Bos taurus HSPA12B – Heat shock protein family A (Hsp70) member 12B

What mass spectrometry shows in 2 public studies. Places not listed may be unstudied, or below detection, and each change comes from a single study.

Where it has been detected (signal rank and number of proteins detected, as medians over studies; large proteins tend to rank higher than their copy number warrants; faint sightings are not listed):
• kidney; rank 2200 of 5200 (1 study)

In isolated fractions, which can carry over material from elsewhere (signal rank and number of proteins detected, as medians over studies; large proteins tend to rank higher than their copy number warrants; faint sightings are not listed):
• endometrium, decellularized extracellular matrix; rank 540 of 1900 (1 study)
• ovarian cortex, decellularized extracellular matrix; rank 550 of 1900 (1 study)
• oviduct, decellularized extracellular matrix; rank 740 of 2500 (1 study)